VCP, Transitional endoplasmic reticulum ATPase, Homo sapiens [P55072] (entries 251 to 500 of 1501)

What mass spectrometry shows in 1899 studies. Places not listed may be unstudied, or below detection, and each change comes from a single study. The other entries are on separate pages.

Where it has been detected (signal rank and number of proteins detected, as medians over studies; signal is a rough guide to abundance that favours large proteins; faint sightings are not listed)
pancreatic β-like cell spheroids; #51 of 2400 (1 study)
chorionic villi; #36 of 1100 (2 studies, 28 to 43)
ME-1 cells; #80 of 5800 (1 study)
LS180 cells; #110 of 11000 (1 study)
SW480 and SW620 cells; #64 of 3700 (1 study)
naive T cells; #78 of 5400 (1 study)
A549-ACE2 cells; #80 of 5700 (3 studies, 69 to 130)
VM-Cub-1 cells; #52 of 2400 (1 study)
endothelial colony forming cells; #97 of 8300 (1 study)
RPE1 cells; #58 of 3000 (6 studies, 21 to 70)
induced regulatory T cells; #63 of 3500 (1 study)
low-grade serous ovarian carcinoma cell lines; #79 of 5500 (1 study)
Hs 766T cells; #52 of 2400 (2 studies, 50 to 55)
brainstem organoids; #59 of 3000 (1 study)
MM6 cells; #83 of 5900 (1 study)
KM12L4a cells; #81 of 5600 (1 study)
PL-21 cells; #82 of 5700 (1 study)
tumor pericytes; #81 of 5600 (1 study)
BxPC-3 cells; #58 of 2800 (4 studies, 43 to 120)
RS4;11 cells; #83 of 5800 (1 study)
neural stem cell spheroids; #56 of 2600 (1 study)
H1688 cells; #51 of 2200 (1 study)
SNU-C5 cells; #98 of 8000 (1 study)
low-grade serous ovarian cancer cells; #64 of 3400 (1 study)
iPSC-derived astrocytes (Homo sapiens with JC polyomavirus); #96 of 7600 (1 study)
NT2 cells; #86 of 6100 (2 studies, 35 to 140)
osteoblasts; #94 of 7100 (1 study)
RD cells (Homo sapiens with Enterovirus A71); #57 of 2600 (1 study)
iPSC-derived neurons; #92 of 6800 (6 studies, 17 to 150)
SUM159PT cells; #84 of 5600 (6 studies, 42 to 220)
skin dermal-epidermal junction; #34 of 920 (1 study)
UT-7 cells; #86 of 5900 (1 study)
podocytes; #58 of 2700 (2 studies, 50 to 66)
SIG-M5 cells; #86 of 5800 (1 study)
peripheral blood AML blasts; #84 of 5500 (1 study)
ovarian tumor; #97 of 7300 (3 studies, 83 to 150)
U-87 MG cells; #82 of 5200 (4 studies, 47 to 310)
HL-60 cells; #77 of 4600 (6 studies, 43 to 330)
peripheral blood mononuclear cells; #88 of 5900 (5 studies, 33 to 320)
RD cells; #100 of 7700 (2 studies, 79 to 120)
peripheral blood leukemia cells; #86 of 5600 (3 studies, 80 to 89)
myoblasts (Homo sapiens with Zika virus); #66 of 3300 (1 study)
thymus; #64 of 3100 (1 study)
MM.1S cells; #87 of 5600 (8 studies, middle half 59 to 110)
143B cells; #78 of 4500 (1 study)
HGEK-16 gingival keratinocytes (Homo sapiens with Aggregatibacter actinomycetemcomitans); #67 of 3300 (1 study)
iPSC-derived endothelial cells; #96 of 6700 (1 study)
SK-N-BE(2) cells (Homo sapiens with Human alphaherpesvirus 3); #88 of 5600 (1 study)
U1 cells (Homo sapiens with Human immunodeficiency virus 1); #95 of 6400 (1 study)
Flp-In T-REx 293 cells; #110 of 8300 (1 study)
astrocytes; #75 of 4000 (3 studies, 57 to 82)
SeAx cells; #70 of 3500 (1 study)
myoblasts; #62 of 2700 (2 studies, 61 to 62)
CD4+CCR6+ T cells; #84 of 5000 (1 study)
urinary bladder; #47 of 1600 (1 study)
pluripotent stem cell-derived neurons; #76 of 4100 (1 study)
pleura; #89 of 5500 (1 study)
HSMM-C3 cells; #77 of 4100 (1 study)
PC-3 cells; #92 of 5800 (10 studies, middle half 73 to 210)
MCF7 cells; #76 of 4000 (38 studies, middle half 47 to 150)
hTERT-BJ-5ta fibroblasts; #58 of 2300 (1 study)
iPSC-derived astrocytes; #100 of 6800 (4 studies, 86 to 140)
THP-1 cells (Homo sapiens with Mycobacterium marinum); #67 of 3100 (1 study)
SW1463 cells; #110 of 8600 (1 study)
synovial membrane; #100 of 7000 (1 study)
C1R cells; #58 of 2200 (1 study)
PANC-1 cells; #76 of 3800 (10 studies, middle half 53 to 110)
SiHa cells (Homo sapiens with Human papillomavirus type 16); #77 of 3900 (1 study)
cultured breast cell line; #100 of 6900 (1 study)
nasal epithelium ALI culture; #81 of 4300 (1 study)
OECM-1 cells; #100 of 6700 (1 study)
LNCaP AI cells; #100 of 6700 (1 study)
fibroblasts; #94 of 5700 (6 studies, 54 to 130)
A1847 cells; #83 of 4400 (1 study)
SK-N-SH cells (Homo sapiens with West Nile virus); #71 of 3200 (1 study)
Huh7 cells (Homo sapiens with Poliovirus); #53 of 1800 (1 study)
meibomian gland carcinoma cells; #77 of 3800 (1 study)
SH-SY5Y cells; #110 of 7100 (16 studies, middle half 64 to 190)
granulosa cells; #80 of 4000 (4 studies, 27 to 140)
coronary artery smooth muscle cells; #76 of 3600 (2 studies, 58 to 94)
HGEK-16 gingival keratinocytes (Homo sapiens with Aggregatibacter aphrophilus with Aggregatibacter actinomycetemcomitans); #73 of 3300 (1 study)
NIH:OVCAR-3 cells; #89 of 4900 (1 study)
bone marrow stromal stem cells; #77 of 3700 (1 study)
SK-N-SH cells; #73 of 3300 (1 study)
iPSC-derived macrophages; #86 of 4500 (4 studies, 59 to 160)
NBL-S cells; #80 of 3900 (1 study)
ABC-1 cells; #74 of 3300 (1 study)
HGEK-16 gingival keratinocytes (Homo sapiens with Aggregatibacter aphrophilus); #74 of 3300 (1 study)
H441 cells; #110 of 7600 (3 studies, 94 to 120)
PC-3 and PC-3M cells; #66 of 2600 (1 study)
OE33 cells; #87 of 4600 (2 studies, 61 to 110)
H4 neuroglioma cells; #76 of 3500 (1 study)
nasal epithelium ALI culture (Homo sapiens with Severe acute respiratory syndrome coronavirus 2); #85 of 4300 (1 study)
THP-1 cells (Homo sapiens with Semliki Forest virus); #91 of 4900 (1 study)
T24 cells; #86 of 4400 (4 studies, 19 to 290)
T-REx-293 cells; #110 of 7100 (2 studies, 72 to 150)
SK-N-SH cells (Homo sapiens with Japanese encephalitis virus); #74 of 3200 (1 study)
TT cells; #120 of 8100 (1 study)
MCF7 and T47D cells; #110 of 7400 (1 study)
Huh1 cells; #100 of 5900 (2 studies, 53 to 150)
SF188 cells; #69 of 2800 (1 study)
JSQ-3 cells; #75 of 3300 (1 study)
iPSC-derived cardiac cells; #110 of 6800 (1 study)
triple-negative breast cancer cells; #63 of 2300 (1 study)
neural stem cells; #120 of 8400 (2 studies, 93 to 150)
chronic lymphocytic leukemia cells; #82 of 3800 (3 studies, 73 to 150)
bone marrow mesenchymal stem cells; #84 of 4000 (3 studies, 57 to 260)
NCI-H23 cells; #98 of 5400 (2 studies, 74 to 120)
SEM cells; #120 of 8100 (1 study)
H1975 cells; #73 of 3000 (1 study)
colorectal cancer organoids; #90 of 4600 (4 studies, 28 to 190)
induced neurons; #100 of 5900 (5 studies, 59 to 280)
RH36 cells; #87 of 4300 (1 study)
macrophages; #80 of 3600 (2 studies, 65 to 96)
medulloblastoma tumor; #120 of 8300 (1 study)
ovarian carcinoma; #89 of 4400 (1 study)
CD34+ bone marrow cells; #86 of 4100 (1 study)
trophoblast stem cells; #97 of 5200 (2 studies, 44 to 150)
fibroblasts (Homo sapiens with Murine respirovirus); #120 of 7300 (1 study)
liver microtissues; #49 of 1300 (1 study)
proximal tubular epithelial cells; #110 of 6400 (1 study)
blood platelets; #69 of 2600 (4 studies, 59 to 140)
Calu-3 cells (Homo sapiens with Severe acute respiratory syndrome coronavirus 2); #120 of 7400 (4 studies, 53 to 280)
AML blasts; #100 of 5800 (2 studies, 91 to 120)
PLB-985 cells; #100 of 5900 (1 study)
limbal epithelial stem cells; #88 of 4100 (1 study)
HEK293T cells (Homo sapiens with Human immunodeficiency virus 1); #39 of 800 (1 study)
EOL-1 cells; #110 of 5900 (1 study)
MNT-1 cells; #110 of 5800 (2 studies, 28 to 180)
TIG-3 cells; #110 of 6700 (1 study)
PSN1 cells; #130 of 8900 (1 study)
regulatory T cells; #78 of 3100 (1 study)
RPTEC/TERT1 cells; #81 of 3300 (2 studies, 77 to 85)
ML-2 cells; #110 of 5800 (1 study)
hepatocyte-like cells; #81 of 3300 (1 study)
IGROV1 cells; #100 of 5200 (1 study)
kidney tubulointerstitium; #120 of 6800 (1 study)
NLF cells; #85 of 3600 (1 study)
differentiated neurons; #81 of 3200 (1 study)
CHLA-266 cells; #75 of 2700 (1 study)
valve interstitial cells; #120 of 7600 (1 study)
HEK293A cells; #95 of 4400 (1 study)
RERF-LC-KJ cells; #82 of 3300 (1 study)
lung adenocarcinoma cells; #110 of 5600 (3 studies, 33 to 200)
bone marrow reticulocytes; #60 of 1700 (1 study)
HGEK-16 gingival keratinocytes; #80 of 3100 (1 study)
vertebra; #110 of 5700 (1 study)
SW480 cells; #120 of 6500 (9 studies, middle half 71 to 140)
ARPE-19 cells; #120 of 6600 (2 studies, 65 to 170)
Caco-2 cells; #97 of 4500 (7 studies, 65 to 240)
glioblastoma tumor; #82 of 3100 (1 study)
Burkitt lymphoma tumor; #100 of 4900 (1 study)
SNU-387 cells; #120 of 6300 (2 studies, 110 to 120)
ES-2 cells; #100 of 4800 (1 study)
ACHN cells; #86 of 3400 (1 study)
NCM460 cells; #54 of 1300 (1 study)
Panc 10.05 cells; #110 of 5500 (1 study)
pancreatic ductal adenocarcinoma cells; #56 of 1400 (1 study)
MIA PaCa-2 cells; #110 of 5100 (13 studies, middle half 66 to 170)
HFF-1 cells (Homo sapiens with Monkeypox virus); #82 of 3000 (1 study)
neural progenitor cells; #100 of 4700 (4 studies, 24 to 180)
ReN-derived astrocytes; #72 of 2300 (1 study)
skin organoid epidermis; #130 of 7100 (1 study)
PeTa cells; #91 of 3700 (1 study)
Huh7 cells (Homo sapiens with Zika virus); #64 of 1800 (1 study)
coronary artery; #45 of 880 (1 study)
ChiPS4 cells; #94 of 3900 (1 study)
olfactory neuroepithelial cells; #82 of 2900 (1 study)
lymphoma cell lines; #140 of 9100 (1 study)
UMRC-2 cells; #75 of 2400 (1 study)
paraganglioma; #90 of 3500 (1 study)
SCaBER cells; #110 of 5400 (1 study)
HCT116 cells; #110 of 5100 (34 studies, middle half 85 to 170)
platelets; #86 of 3100 (7 studies, 62 to 130)
U-937 cells; #110 of 4900 (7 studies, 61 to 160)
iPSC-derived cardioids; #100 of 4600 (1 study)
HLE-B3 cells; #110 of 4600 (1 study)
pancreatic stellate cells; #80 of 2600 (2 studies, 26 to 130)
neuroblastoma cells; #62 of 1600 (3 studies, 47 to 240)
PL45 cells; #78 of 2500 (1 study)
iPSC-derived cardiomyocytes; #110 of 4600 (8 studies, middle half 82 to 140)
LOUCY cells; #95 of 3600 (1 study)
293T cells; #120 of 5400 (2 studies, 72 to 160)
CHP-212 cells; #69 of 1900 (1 study)
HepG2 cells; #120 of 5800 (21 studies, middle half 56 to 150)
intervertebral disc; #59 of 1400 (1 study)
HPDE cells; #80 of 2500 (1 study)
MDA-MB-415 cells; #100 of 4000 (1 study)
iPSC-derived midbrain progenitor cells; #130 of 6700 (1 study)
glomerulus; #64 of 1600 (6 studies, 36 to 200)
conventional CD4+ T cells; #87 of 3000 (1 study)
epidermis; #69 of 1900 (5 studies, 38 to 240)
trophectoderm-like cells; #150 of 8600 (1 study)
CCRF-CEM cells; #97 of 3600 (1 study)
HMC3 cells; #140 of 8100 (2 studies, 91 to 200)
patient-derived tumoroids; #130 of 6600 (1 study)
bone marrow stromal cells; #86 of 2800 (2 studies, 83 to 88)
HaCaT cells (Homo sapiens with Human alphaherpesvirus 1); #120 of 5800 (1 study)
A549-ACE2 cells (Homo sapiens with Severe acute respiratory syndrome-related coronavirus); #120 of 5700 (1 study)
ACH-3P cells; #83 of 2600 (1 study)
hESC-derived organoids; #140 of 7200 (1 study)
bone marrow leukemic blasts; #76 of 2200 (1 study)
HPAC cells; #80 of 2400 (3 studies, 53 to 87)
exocrine pancreas parenchyma; #81 of 2500 (1 study)
colorectal adenoma; #120 of 5200 (2 studies, 110 to 120)
HEK293T cells (Homo sapiens with Human immunodeficiency virus 2); #47 of 820 (1 study)
meningioma; #54 of 1100 (3 studies, 31 to 130)
CD4+ T cells; #120 of 5200 (4 studies, 51 to 250)
iPSC-derived microglia; #110 of 4800 (4 studies, 44 to 200)
right atrium; #120 of 5200 (2 studies, 91 to 150)
CD3+ T cells; #93 of 3100 (1 study)
placental villi (Homo sapiens with Zika virus); #95 of 3200 (1 study)
BT40 cells; #120 of 4600 (1 study)
HEK293T cells; #120 of 4700 (50 studies, middle half 71 to 190)
OMM2.3 cells; #97 of 3300 (1 study)
LM3 cells; #120 of 5300 (1 study)
HAP1 cells; #140 of 7000 (12 studies, middle half 69 to 190)
NCI-H660 cells; #160 of 9500 (1 study)
bone marrow plasma cells; #120 of 4900 (2 studies, 47 to 190)
HFF-1 cells; #120 of 4700 (4 studies, 56 to 170)
VCaP cells; #140 of 6300 (2 studies, 67 to 200)
WaGa cells (Homo sapiens with Merkel cell polyomavirus); #110 of 4200 (1 study)
low-density neutrophils; #98 of 3200 (1 study)
ALL-SIL cells; #99 of 3300 (1 study)
honeycomb cyst airway; #100 of 3500 (1 study)
RPMI-8226 cells; #120 of 4900 (3 studies, 65 to 320)
pancreatic islets; #120 of 4700 (3 studies, 55 to 220)
THP-1 macrophages; #99 of 3200 (11 studies, middle half 79 to 190)
monocyte-derived mature dendritic cells (Homo sapiens with Human alphaherpesvirus 2); #110 of 3900 (1 study)
HSB-2 cells; #100 of 3300 (1 study)
brown adipocytes; #97 of 3100 (1 study)
HPB-ALL cells; #100 of 3200 (1 study)
breast tumor; #100 of 3200 (9 studies, middle half 82 to 140)
MKN cells; #83 of 2200 (1 study)
oocytes; #77 of 1900 (1 study)
HFF cells infected with parasites (Toxoplasma gondii with Homo sapiens); #110 of 4000 (1 study)
epidermis of skin equivalent; #110 of 3700 (1 study)
prostate cancer organoids; #150 of 7100 (1 study)
1411H cells; #81 of 2100 (1 study)
metastatic tumor; #81 of 2100 (1 study)
Expi293F cells; #100 of 3400 (1 study)
dermal fibroblasts; #130 of 5300 (10 studies, middle half 110 to 160)
SUIT-2 cells; #86 of 2300 (2 studies, 62 to 110)
hippocampus; #120 of 4100 (4 studies, 74 to 340)
placental villi; #100 of 3200 (1 study)
cardiac fibroblasts; #100 of 3200 (2 studies, 57 to 150)
synovial fibroblasts; #84 of 2200 (3 studies, 71 to 210)
epidermal keratinocytes; #98 of 2900 (3 studies, 68 to 190)
monocyte-derived mature dendritic cells (Homo sapiens with Human alphaherpesvirus 1); #110 of 3900 (1 study)
mature monocyte-derived dendritic cells (Homo sapiens with human herpesvirus 2); #110 of 3800 (1 study)